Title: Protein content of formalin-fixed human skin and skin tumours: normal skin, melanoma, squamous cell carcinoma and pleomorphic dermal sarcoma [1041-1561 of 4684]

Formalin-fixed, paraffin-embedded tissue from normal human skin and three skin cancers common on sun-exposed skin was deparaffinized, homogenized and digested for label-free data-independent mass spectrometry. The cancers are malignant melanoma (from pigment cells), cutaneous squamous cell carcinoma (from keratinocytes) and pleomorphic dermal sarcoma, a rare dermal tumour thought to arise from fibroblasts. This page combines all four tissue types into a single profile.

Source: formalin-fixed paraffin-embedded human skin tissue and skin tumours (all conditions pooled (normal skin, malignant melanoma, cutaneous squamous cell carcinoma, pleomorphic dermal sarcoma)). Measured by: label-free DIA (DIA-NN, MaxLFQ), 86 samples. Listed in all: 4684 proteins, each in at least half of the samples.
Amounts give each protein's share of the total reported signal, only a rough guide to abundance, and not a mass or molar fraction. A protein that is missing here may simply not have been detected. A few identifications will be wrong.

gene	protein	share (ppm)
GNAS	Guanine nucleotide-binding protein G(s) subunit alpha isoforms short	110
SFXN3	Sideroflexin-3	110
LBP	Lipopolysaccharide-binding protein	110
TNPO1	Transportin-1	110
CRYZ	Quinone oxidoreductase	110
PSMB8	Proteasome subunit beta type-8	110
ALDH3A2	Aldehyde dehydrogenase family 3 member A2	110
TBCA	Tubulin-specific chaperone A	110
SUCLG1	Succinate--CoA ligase [ADP/GDP-forming] subunit alpha, mitochondrial	110
EIF4E	Eukaryotic translation initiation factor 4E	110
FAM162A	Protein FAM162A	110
LAMTOR3	Ragulator complex protein LAMTOR3	110
DNAJA1	DnaJ homolog subfamily A member 1	110
LRP1	Prolow-density lipoprotein receptor-related protein 1	110
NIPSNAP2	Protein NipSnap homolog 2	110
GTF2I	General transcription factor II-I	110
PSMD11	26S proteasome non-ATPase regulatory subunit 11	110
EPPK1	Epiplakin	110
STING1	Stimulator of interferon genes protein	110
KRT80	Keratin, type II cytoskeletal 80	110
DPP3	Dipeptidyl peptidase 3	110
DCTN2	Dynactin subunit 2	110
GALK1	Galactokinase	110
SLC20A2	Sodium-dependent phosphate transporter 2	110
S100A14	Protein S100-A14	110
SH3GL1	Endophilin-A2	110
GMPPB	Mannose-1-phosphate guanylyltransferase catalytic subunit beta	110
AP2A2	AP-2 complex subunit alpha-2	110
GBP1	Guanylate-binding protein 1	110
EIF3K	Eukaryotic translation initiation factor 3 subunit K	110
CACYBP	Calcyclin-binding protein	110
RRAS	Ras-related protein R-Ras	110
AIDA	Axin interactor, dorsalization-associated protein	110
SRP9	Signal recognition particle 9 kDa protein	110
RAB5B	Ras-related protein Rab-5B	110
OAS3	2'-5'-oligoadenylate synthase 3	110
NAPA	Alpha-soluble NSF attachment protein	110
LAMA4	Laminin subunit alpha-4	110
BZW1	eIF5-mimic protein 2	110
PSMD6	26S proteasome non-ATPase regulatory subunit 6	110
SEPTIN2	Septin-2	110
MIF	Macrophage migration inhibitory factor	110
RO60	RNA-binding protein RO60	110
ACOT9	Acyl-coenzyme A thioesterase 9, mitochondrial	110
SUPT16H	FACT complex subunit SPT16	110
CMA1	Chymase	110
GLRX3	Glutaredoxin-3	110
AIMP1	Aminoacyl tRNA synthase complex-interacting multifunctional protein 1	110
ADSS2	Adenylosuccinate synthetase isozyme 2	110
PCNA	Proliferating cell nuclear antigen	110
UBLCP1	Ubiquitin-like domain-containing CTD phosphatase 1	110
C1S	Complement C1s subcomponent	110
ITGB4	Integrin beta-4	110
RAB21	Ras-related protein Rab-21	110
NUTF2	Nuclear transport factor 2	110
PLD3	5'-3' exonuclease PLD3	110
NUP205	Nuclear pore complex protein Nup205	110
TXNRD1	Thioredoxin reductase 1, cytoplasmic	110
AP2B1	AP-2 complex subunit beta	110
RAB35	Ras-related protein Rab-35	110
LARS1	Leucine--tRNA ligase, cytoplasmic	110
AGRN	Agrin	110
GLOD4	Glyoxalase domain-containing protein 4	110
PSMC6	26S proteasome regulatory subunit 10B	110
SNRPA1	U2 small nuclear ribonucleoprotein A'	110
GNPDA1	Glucosamine-6-phosphate deaminase 1	110
EDF1	Endothelial differentiation-related factor 1	110
AHSA1	Activator of 90 kDa heat shock protein ATPase homolog 1	110
FBLN2	Fibulin-2	100
ACO1	Cytoplasmic aconitate hydratase	100
CYBB	NADPH oxidase 2	100
DCXR	L-xylulose reductase	100
RBM39	RNA-binding protein 39	100
PPP1CA	Serine/threonine-protein phosphatase PP1-alpha catalytic subunit	100
GFPT1	Glutamine--fructose-6-phosphate aminotransferase [isomerizing] 1	100
TXNDC17	Thioredoxin domain-containing protein 17	100
MAP2K2	Dual specificity mitogen-activated protein kinase kinase 2	100
FLOT1	Flotillin-1	100
MYG1	MYG1 exonuclease	100
HNRNPA0	Heterogeneous nuclear ribonucleoprotein A0	100
UBE2I	SUMO-conjugating enzyme UBC9	100
CHD4	Chromodomain-helicase-DNA-binding protein 4	100
VTA1	Vacuolar protein sorting-associated protein VTA1 homolog	100
TXNDC12	Thioredoxin domain-containing protein 12	100
ATP5F1D	ATP synthase F(1) complex subunit delta, mitochondrial	100
SERPINF1	Pigment epithelium-derived factor	100
GAPDHS	Glyceraldehyde-3-phosphate dehydrogenase, testis-specific	100
MYLK	Myosin light chain kinase, smooth muscle	100
GATD3	Glutamine amidotransferase-like class 1 domain-containing protein 3, mitochondrial	100
HMGA1	High mobility group protein HMG-I/HMG-Y	100
PGM3	Phosphoacetylglucosamine mutase	100
GPD2	Glycerol-3-phosphate dehydrogenase, mitochondrial	100
CARS1	Cysteine--tRNA ligase, cytoplasmic	100
ITGA3	Integrin alpha-3	100
SEC23A	Protein transport protein Sec23A	100
SERPIND1	Heparin cofactor 2	100
PPP1R7	Protein phosphatase 1 regulatory subunit 7	100
ARL1	ADP-ribosylation factor-like protein 1	100
SNX12	Sorting nexin-12	100
GFUS	GDP-L-fucose synthase	100
UGGT1	UDP-glucose:glycoprotein glucosyltransferase 1	100
NDUFV1	NADH dehydrogenase [ubiquinone] flavoprotein 1, mitochondrial	100
FMOD	Fibromodulin	100
HNRNPH3	Heterogeneous nuclear ribonucleoprotein H3	100
RAB32	Ras-related protein Rab-32	100
NNT	NAD(P) transhydrogenase, mitochondrial	100
DTYMK	Thymidylate kinase	100
CRYAB	Alpha-crystallin B chain	100
EIF4G2	Eukaryotic translation initiation factor 4 gamma 2	100
ALAD	Delta-aminolevulinic acid dehydratase	100
IARS2	Isoleucine--tRNA ligase, mitochondrial	100
COASY	Bifunctional coenzyme A synthase	100
RTRAF	RNA transcription, translation and transport factor protein	100
ANP32E	Acidic leucine-rich nuclear phosphoprotein 32 family member E	99
APRT	Adenine phosphoribosyltransferase	99
AHCYL1	S-adenosylhomocysteine hydrolase-like protein 1	99
KPRP	Keratinocyte proline-rich protein	99
MARCKS	Myristoylated alanine-rich C-kinase substrate	99
DSTN	Destrin	99
NAPRT	Nicotinate phosphoribosyltransferase	98
FLG2	Filaggrin-2	98
TFG	Protein TFG	98
AK1	Adenylate kinase isoenzyme 1	98
ISG15	Ubiquitin-like protein ISG15	97
EML4	Echinoderm microtubule-associated protein-like 4	97
CSNK1A1	Casein kinase I isoform alpha	97
UBA6	Ubiquitin-like modifier-activating enzyme 6	97
NDUFS2	NADH dehydrogenase [ubiquinone] iron-sulfur protein 2, mitochondrial	97
HPCAL1	Hippocalcin-like protein 1	97
PUF60	Poly(U)-binding-splicing factor PUF60	97
HSPH1	Heat shock protein 105 kDa	97
KRT77	Keratin, type II cytoskeletal 1b	97
BRIX1	Ribosome biogenesis protein BRX1 homolog	97
F11R	Junctional adhesion molecule A	97
A2ML1	Alpha-2-macroglobulin-like protein 1	96
TOR1AIP1	Torsin-1A-interacting protein 1	96
TMCO1	Calcium load-activated calcium channel	96
KPNA4	Importin subunit alpha-3	96
RUVBL1	RuvB-like 1	96
NES	Nestin	96
EHD1	EH domain-containing protein 1	95
PARP1	Poly [ADP-ribose] polymerase 1	95
GCN1	Stalled ribosome sensor GCN1	95
SYNGR2	Synaptogyrin-2	95
KRT34	Keratin, type I cuticular Ha4	95
CPSF6	Cleavage and polyadenylation specificity factor subunit 6	95
PREP	Prolyl endopeptidase	95
AP1B1	AP-1 complex subunit beta-1	95
PMVK	Phosphomevalonate kinase	94
SRRM2	Serine/arginine repetitive matrix protein 2	94
FDPS	Farnesyl pyrophosphate synthase	94
HCFC1	Host cell factor 1	94
EFEMP1	EGF-containing fibulin-like extracellular matrix protein 1	94
NUCB1	Nucleobindin-1	94
XPNPEP1	Xaa-Pro aminopeptidase 1	94
SCFD2	Sec1 family domain-containing protein 2	93
UBE2L3	Ubiquitin-conjugating enzyme E2 L3	93
TOMM20	Mitochondrial import receptor subunit TOM20 homolog	93
SCAMP2	Secretory carrier-associated membrane protein 2	93
NSUN2	RNA cytosine C(5)-methyltransferase NSUN2	93
DCTN1	Dynactin subunit 1	93
ROCK2	Rho-associated protein kinase 2	93
ADH1B	All-trans-retinol dehydrogenase [NAD(+)] ADH1B	93
ITGA6	Integrin alpha-6	93
FKBP10	Peptidyl-prolyl cis-trans isomerase FKBP10	93
NRDC	Nardilysin	93
SUCLG2	Succinate--CoA ligase [GDP-forming] subunit beta, mitochondrial	93
LAD1	Ladinin-1	93
PSMD4	26S proteasome non-ATPase regulatory subunit 4	92
DDX19A	ATP-dependent RNA helicase DDX19A	92
ABCE1	ATP-binding cassette sub-family E member 1	92
NCKAP1	Nck-associated protein 1	92
OSTF1	Osteoclast-stimulating factor 1	92
FKBP4	Peptidyl-prolyl cis-trans isomerase FKBP4	92
WASF2	Actin-binding protein WASF2	92
CIAPIN1	Anamorsin	92
PRKAA1	5'-AMP-activated protein kinase catalytic subunit alpha-1	92
GYG1	Glycogenin-1	92
UPF1	Regulator of nonsense transcripts 1	92
RPL35	Large ribosomal subunit protein uL29	92
COPS4	COP9 signalosome complex subunit 4	92
BOLA2	BolA-like protein 2	92
CTSC	Dipeptidyl peptidase 1	92
NRM	Nurim	92
VDAC3	Non-selective voltage-gated ion channel VDAC3	92
EFHD2	EF-hand domain-containing protein D2	92
BCLAF1	Bcl-2-associated transcription factor 1	91
RNPS1	RNA-binding protein with serine-rich domain 1	91
PLTP	Phospholipid transfer protein	91
CTBP1	C-terminal-binding protein 1	91
ATP5MG	ATP synthase F(0) complex subunit g, mitochondrial	91
STT3B	Dolichyl-diphosphooligosaccharide--protein glycosyltransferase subunit STT3B	91
SNX1	Sorting nexin-1	91
PPP2R2A	Serine/threonine-protein phosphatase 2A 55 kDa regulatory subunit B alpha isoform	91
OLFML1	Olfactomedin-like protein 1	91
PCMT1	Protein-L-isoaspartate(D-aspartate) O-methyltransferase	91
CSDE1	Cold shock domain-containing protein E1	91
NASP	Nuclear autoantigenic sperm protein	90
ITGB2	Integrin beta-2	90
LANCL1	Glutathione S-transferase LANCL1	90
PIN1	Peptidyl-prolyl cis-trans isomerase NIMA-interacting 1	90
TST	Thiosulfate sulfurtransferase	90
NUMA1	Nuclear mitotic apparatus protein 1	90
DDT	D-dopachrome decarboxylase	90
TOM1	Target of Myb1 membrane trafficking protein	90
CD47	Leukocyte surface antigen CD47	90
ATP2B4	Plasma membrane calcium-transporting ATPase 4	90
FAF2	FAS-associated factor 2	90
ESYT2	Extended synaptotagmin-2	90
UBE2D3/UBE2D2	Ubiquitin-conjugating enzyme E2 D3	90
PRPF8	Pre-mRNA-processing-splicing factor 8	90
EVPL	Envoplakin	90
GNA13	Guanine nucleotide-binding protein subunit alpha-13	89
ADD3	Gamma-adducin	89
GUSB	Beta-glucuronidase	89
TNXB	Tenascin-X	89
COMT	Catechol O-methyltransferase	89
H2AX	Histone H2AX	89
VAMP8	Vesicle-associated membrane protein 8	88
ACSL3	Fatty acid CoA ligase Acsl3	88
TGM2	Protein-glutamine gamma-glutamyltransferase 2	88
ADD1	Alpha-adducin	88
HIBCH	3-hydroxyisobutyryl-CoA hydrolase, mitochondrial	88
PLA2G2A	Phospholipase A2, membrane associated	88
F2	Prothrombin	88
TMX3	Protein disulfide-isomerase TMX3	88
THBS2	Thrombospondin-2	87
IGF2R	Cation-independent mannose-6-phosphate receptor	87
ZNF207	BUB3-interacting and GLEBS motif-containing protein ZNF207	87
FNTA	Protein farnesyltransferase/geranylgeranyltransferase type-1 subunit alpha	87
UBR4	E3 ubiquitin-protein ligase UBR4	87
COL16A1	Collagen alpha-1(XVI) chain	87
TWF1	Twinfilin-1	87
DNAJC3	DnaJ homolog subfamily C member 3	87
GNA11	Guanine nucleotide-binding protein subunit alpha-11	87
PABPC4	Polyadenylate-binding protein 4	87
RIC8A	Chaperone Ric-8A	87
MFAP4	Microfibril-associated glycoprotein 4	87
SERPINB9	Serpin B9	87
ACTL6A	Actin-like protein 6A	87
SH3PXD2B	SH3 and PX domain-containing protein 2B	87
SMC1A	Structural maintenance of chromosomes protein 1A	87
IPO5	Importin-5	87
ELMO1	Engulfment and cell motility protein 1	87
HUWE1	E3 ubiquitin-protein ligase HUWE1	86
NUDC	Nuclear migration protein nudC	86
HMOX2	Heme oxygenase 2	86
ARHGEF2	Rho guanine nucleotide exchange factor 2	86
PGLS	6-phosphogluconolactonase	86
AP2A1	AP-2 complex subunit alpha-1	86
TWF2	Twinfilin-2	86
DNAJB1	DnaJ homolog subfamily B member 1	86
ITGAV	Integrin alpha-V	86
GBE1	1,4-alpha-glucan-branching enzyme	86
HSD17B10	3-hydroxyacyl-CoA dehydrogenase type-2	86
MOB1B/MOB1A	MOB kinase activator 1B	86
SNRPA	U1 small nuclear ribonucleoprotein A	86
NIT2	Omega-amidase NIT2	85
ANKFY1	Rabankyrin-5	85
TRAP1	Heat shock protein 75 kDa, mitochondrial	85
SPTLC1	Serine palmitoyltransferase 1	85
AFG3L2	Mitochondrial inner membrane m-AAA protease component AFG3L2	85
MNDA	Myeloid cell nuclear differentiation antigen	85
ALYREF	THO complex subunit 4	85
UBE2M	NEDD8-conjugating enzyme Ubc12	85
PPP1R18	Phostensin	85
ADAM10	Disintegrin and metalloproteinase domain-containing protein 10	84
RPL14	Large ribosomal subunit protein eL14	84
MYBBP1A	Myb-binding protein 1A	84
CD74	HLA class II histocompatibility antigen gamma chain	84
AZU1	Azurocidin	84
H2BC13	Histone H2B type 1-L	84
SRC	Proto-oncogene tyrosine-protein kinase Src	84
COPE	Coatomer subunit epsilon	84
NEDD8	Ubiquitin-like protein NEDD8	84
BDH2	Dehydrogenase/reductase SDR family member 6	83
NDUFB4	NADH dehydrogenase [ubiquinone] 1 beta subcomplex subunit 4	83
THRAP3	Thyroid hormone receptor-associated protein 3	83
DHCR24	Delta(24)-sterol reductase	83
PSMD1	26S proteasome non-ATPase regulatory subunit 1	83
NCSTN	Nicastrin	83
LONP1	Lon protease homolog, mitochondrial	83
COL21A1	Collagen alpha-1(XXI) chain	83
EIF5B	Eukaryotic translation initiation factor 5B	83
TMOD3	Tropomodulin-3	83
ECM1	Extracellular matrix protein 1	83
CPVL	Probable serine carboxypeptidase CPVL	83
TMED7	Transmembrane emp24 domain-containing protein 7	83
SRPRB	Signal recognition particle receptor subunit beta	82
PDCD6	Programmed cell death protein 6	82
DNAJC8	DnaJ homolog subfamily C member 8	82
ATP6V1H	V-type proton ATPase subunit H	82
LSM3	U6 snRNA-associated Sm-like protein LSm3	82
PARVA	Alpha-parvin	82
TNS1	Tensin-1	82
EFTUD2	116 kDa U5 small nuclear ribonucleoprotein component	82
ME1	NADP-dependent malic enzyme	82
RANGAP1	Ran GTPase-activating protein 1	82
H3-3A	Histone H3.3	81
SAE1	SUMO-activating enzyme subunit 1	81
GSTK1	Glutathione S-transferase kappa 1	81
DRG1	Developmentally-regulated GTP-binding protein 1	81
SEC24C	Protein transport protein Sec24C	81
TES	Testin	81
PICALM	Phosphatidylinositol-binding clathrin assembly protein	81
DNPEP	Aspartyl aminopeptidase	81
PAK2	Serine/threonine-protein kinase PAK 2	81
ME2	NAD-dependent malic enzyme, mitochondrial	81
GYS1	Glycogen [starch] synthase, muscle	81
ACOX1	Peroxisomal acyl-coenzyme A oxidase 1	81
QDPR	Dihydropteridine reductase	81
APOC1	Apolipoprotein C-I	80
SNX9	Sorting nexin-9	80
CUL4B	Cullin-4B	80
AIFM1	Apoptosis-inducing factor 1, mitochondrial	80
DEK	Protein DEK	80
SFXN1	Sideroflexin-1	80
SNRNP200	U5 small nuclear ribonucleoprotein 200 kDa helicase	80
ALDH18A1	Delta-1-pyrroline-5-carboxylate synthase	80
DHRS4	Dehydrogenase/reductase SDR family member 4	80
PSPC1	Paraspeckle component 1	80
PSMB7	Proteasome subunit beta type-7	80
RSU1	Ras suppressor protein 1	80
PREB	Guanine nucleotide-exchange factor SEC12	79
PFDN1	Prefoldin subunit 1	79
TOMM40	Mitochondrial import receptor subunit TOM40 homolog	79
PSMF1	Proteasome inhibitor PI31 subunit	79
NIPSNAP1	Protein NipSnap homolog 1	79
CRKL	Crk-like protein	79
LUC7L2	Putative RNA-binding protein Luc7-like 2	78
GBA1	Lysosomal acid glucosylceramidase	78
FAH	Fumarylacetoacetase	78
MTA2	Metastasis-associated protein MTA2	78
PDXK	Pyridoxal kinase	78
CORO7	Coronin-7	78
CAB39	Calcium-binding protein 39	78
FHL1	Four and a half LIM domains protein 1	77
ASPN	Asporin	77
SRP68	Signal recognition particle subunit SRP68	77
ABCF1	ATP-binding cassette sub-family F member 1	77
PTPRC	Receptor-type tyrosine-protein phosphatase C	77
TOP1	DNA topoisomerase 1	77
ADAR	Double-stranded RNA-specific adenosine deaminase	77
TOMM70	Mitochondrial import receptor subunit TOM70	77
SH3GLB1	Endophilin-B1	77
IGHV3-15	Immunoglobulin heavy variable 3-15	77
SERPINF2	Alpha-2-antiplasmin	77
NTMT1	N-terminal Xaa-Pro-Lys N-methyltransferase 1	77
IMPA2	Inositol monophosphatase 2	77
ZC3HAV1	Zinc finger CCCH-type antiviral protein 1	76
CPOX	Oxygen-dependent coproporphyrinogen-III oxidase, mitochondrial	76
C1R	Complement C1r subcomponent	76
TGM1	Protein-glutamine gamma-glutamyltransferase K	76
MAGT1	Dolichyl-diphosphooligosaccharide--protein glycosyltransferase subunit MAGT1	76
OPA1	Dynamin-like GTPase OPA1, mitochondrial	76
TMEM109	Voltage-gated monoatomic cation channel TMEM109	76
RPL13A	Large ribosomal subunit protein uL13	76
SRSF4	Serine/arginine-rich splicing factor 4	76
MRPL19	Large ribosomal subunit protein bL19m	76
DIAPH1	Protein diaphanous homolog 1	76
NDRG2	Protein NDRG2	76
ESYT1	Extended synaptotagmin-1	76
NDUFS7	NADH dehydrogenase [ubiquinone] iron-sulfur protein 7, mitochondrial	76
COX6B1	Cytochrome c oxidase subunit 6B1	76
MCM3	DNA replication licensing factor MCM3	75
KLC1	Kinesin light chain 1	75
UNC45A	Protein unc-45 homolog A	75
GRPEL1	GrpE protein homolog 1, mitochondrial	75
MFGE8	Lactadherin	75
ENOPH1	Enolase-phosphatase E1	75
GFM1	Elongation factor G, mitochondrial	75
HPRT1	Hypoxanthine-guanine phosphoribosyltransferase	75
SF3A3	Splicing factor 3A subunit 3	75
EPB41L2	Band 4.1-like protein 2	75
FBLN5	Fibulin-5	75
GNAI3	Guanine nucleotide-binding protein G(i) subunit alpha-3	75
RAB27A	Ras-related protein Rab-27A	75
NDUFA9	NADH dehydrogenase [ubiquinone] 1 alpha subcomplex subunit 9, mitochondrial	75
SEC23B	Protein transport protein Sec23B	75
RELA	Transcription factor p65	75
CTNNB1	Catenin beta-1	75
STOML2	Stomatin-like protein 2, mitochondrial	75
APOL2	Apolipoprotein L2	75
GSTM2	Glutathione S-transferase Mu 2	74
NUDT5	ADP-sugar pyrophosphatase	74
THEM6	Protein THEM6	74
SERPINB8	Serpin B8	74
SCO1	Protein SCO1 homolog, mitochondrial	74
TNKS1BP1	182 kDa tankyrase-1-binding protein	74
DSC2	Desmocollin-2	74
CDC5L	Cell division cycle 5-like protein	74
PBDC1	Protein PBDC1	74
FAM120A	Constitutive coactivator of PPAR-gamma-like protein 1	74
PC	Pyruvate carboxylase, mitochondrial	74
VASP	Vasodilator-stimulated phosphoprotein	74
PMM2	Phosphomannomutase 2	74
FUBP3	Far upstream element-binding protein 3	74
RPS6KA3	Ribosomal protein S6 kinase alpha-3	74
MRPS34	Small ribosomal subunit protein mS34	74
RPA1	Replication protein A 70 kDa DNA-binding subunit	74
TK2	Thymidine kinase 2, mitochondrial	74
FHL2	Four and a half LIM domains protein 2	73
TBCD	Tubulin-specific chaperone D	73
SSH3	Protein phosphatase Slingshot homolog 3	73
PGLYRP2	N-acetylmuramoyl-L-alanine amidase	73
TFAM	Transcription factor A, mitochondrial	73
RDX	Radixin	73
PRAF2	PRA1 family protein 2	73
ALDH4A1	Delta-1-pyrroline-5-carboxylate dehydrogenase, mitochondrial	73
SLC25A4	ADP/ATP translocase 1	73
GHITM	Growth hormone-inducible transmembrane protein	73
SRSF9	Serine/arginine-rich splicing factor 9	73
P4HA1	Prolyl 4-hydroxylase subunit alpha-1	73
KRT71	Keratin, type II cytoskeletal 71	72
IGKV2D-24/IGKV2-24	Probable non-functional immunoglobulin kappa variable 2D-24	72
OCIAD1	OCIA domain-containing protein 1	72
PARP9	Protein mono-ADP-ribosyltransferase PARP9	72
VWA5A	von Willebrand factor A domain-containing protein 5A	72
F12	Coagulation factor XII	72
SEPTIN8	Septin-8	72
AGT	Angiotensinogen	72
TOP2B	DNA topoisomerase 2-beta	72
PMPCB	Mitochondrial-processing peptidase subunit beta	72
MACF1	Microtubule-actin cross-linking factor 1, isoforms 1/2/3/4/5	72
AGL	Glycogen debranching enzyme	72
KTN1	Kinectin	72
FLOT2	Flotillin-2	71
LMF2	Lipase maturation factor 2	71
TOLLIP	Toll-interacting protein	71
CLINT1	Clathrin interactor 1	71
PLBD2	Putative phospholipase B-like 2	71
DYNLRB1	Dynein light chain roadblock-type 1	71
SLK	STE20-like serine/threonine-protein kinase	71
FDXR	NADPH:adrenodoxin oxidoreductase, mitochondrial	71
WNK1	Serine/threonine-protein kinase WNK1	71
ECHS1	Enoyl-CoA hydratase, mitochondrial	71
SNX27	Sorting nexin-27	71
PCK2	Phosphoenolpyruvate carboxykinase [GTP], mitochondrial	71
HBG2	Hemoglobin subunit gamma-2	71
BAG6	Large proline-rich protein BAG6	71
SULT2B1	Sulfotransferase 2B1	71
IGHV3-49	Immunoglobulin heavy variable 3-49	71
ATXN2L	Ataxin-2-like protein	71
DLAT	Dihydrolipoyllysine-residue acetyltransferase component of pyruvate dehydrogenase complex, mitochondrial	70
SMARCA5	SWI/SNF-related matrix-associated actin-dependent regulator of chromatin subfamily A member 5	70
SUCLA2	Succinate--CoA ligase [ADP-forming] subunit beta, mitochondrial	70
DSC1	Desmocollin-1	70
SLIRP	SRA stem-loop-interacting RNA-binding protein, mitochondrial	70
STAB1	Stabilin-1	70
YKT6	Synaptobrevin homolog YKT6	70
RRAGC	Ras-related GTP-binding protein C	70
HSD17B12	Very-long-chain 3-oxoacyl-CoA reductase	70
FABP7	Fatty acid-binding protein, brain	70
DCD	Dermcidin	70
CSPG4	Chondroitin sulfate proteoglycan 4	69
GMDS	GDP-mannose 4,6 dehydratase	69
FEN1	Flap endonuclease 1	69
PSMB10	Proteasome subunit beta type-10	69
GAA	Lysosomal alpha-glucosidase	69
CPSF7	Cleavage and polyadenylation specificity factor subunit 7	69
TPR	Nucleoprotein TPR	69
CORO1C	Coronin-1C	69
CAD	Multifunctional protein CAD	69
SAA4	Serum amyloid A-4 protein	69
TMEM167A	Protein kish-A	69
NT5C2	Cytosolic purine 5'-nucleotidase	69
PRMT5	Protein arginine N-methyltransferase 5	69
AMPD2	AMP deaminase 2	69
ECPAS	Proteasome adapter and scaffold protein ECM29	69
NDUFC2	NADH dehydrogenase [ubiquinone] 1 subunit C2	69
ENTPD1	Ectonucleoside triphosphate diphosphohydrolase 1	69
STAT3	Signal transducer and activator of transcription 3	69
CHMP1A	Charged multivesicular body protein 1a	68
NUDCD1	NudC domain-containing protein 1	68
SF3A1	Splicing factor 3A subunit 1	68
NUP93	Nuclear pore complex protein Nup93	68
DRG2	Developmentally-regulated GTP-binding protein 2	68
TMEM11	Transmembrane protein 11, mitochondrial	68
ARHGEF1	Rho guanine nucleotide exchange factor 1	68
EMC1	ER membrane protein complex subunit 1	68
NIT1	Deaminated glutathione amidase	68
ABI1	Abl interactor 1	68
GSDMA	Gasdermin-A	68
WDR77	Methylosome protein WDR77	68
DSG3	Desmoglein-3	68
THYN1	Thymocyte nuclear protein 1	68
ALDH6A1	Methylmalonate-semialdehyde/malonate-semialdehyde dehydrogenase [acylating], mitochondrial	68
CCDC22	Coiled-coil domain-containing protein 22	68
GGCT	Gamma-glutamylcyclotransferase	68
FUNDC2	FUN14 domain-containing protein 2	68
RHOG	Rho-related GTP-binding protein RhoG	67
LCN2	Neutrophil gelatinase-associated lipocalin	67
DBN1	Drebrin	67
SNW1	SNW domain-containing protein 1	67
GTPBP4	GTP-binding protein 4	67
LEMD2	LEM domain-containing protein 2	67
ALDOC	Fructose-bisphosphate aldolase C	67
P4HA2	Prolyl 4-hydroxylase subunit alpha-2	67
TCEA1	Transcription elongation factor A protein 1	67
SMU1	WD40 repeat-containing protein SMU1	67
TARDBP	TAR DNA-binding protein 43	67
DKC1	H/ACA ribonucleoprotein complex subunit DKC1	67
H6PD	GDH/6PGL endoplasmic bifunctional protein	67
CCDC124	Coiled-coil domain-containing protein 124	67
NAT10	RNA cytidine acetyltransferase	67
HEBP1	Heme-binding protein 1	67
HINT1	Adenosine 5'-monophosphoramidase HINT1	67
RANBP2	E3 SUMO-protein ligase RanBP2	67
UBXN1	UBX domain-containing protein 1	66
ACIN1	Apoptotic chromatin condensation inducer in the nucleus	66
PCYT1A	Choline-phosphate cytidylyltransferase A	66
MYO18A	Unconventional myosin-XVIIIa	66
GSDMD	Gasdermin-D	66
CYTH1	Cytohesin-1	66
FBP1	Fructose-1,6-bisphosphatase 1	66
RPL36A	Large ribosomal subunit protein eL42	66
MCAM	Cell surface glycoprotein MUC18	66
PLEK	Pleckstrin	66
TPD52L2	Tumor protein D54	66
TCERG1	Transcription elongation regulator 1	66
RAP2C	Ras-related protein Rap-2c	66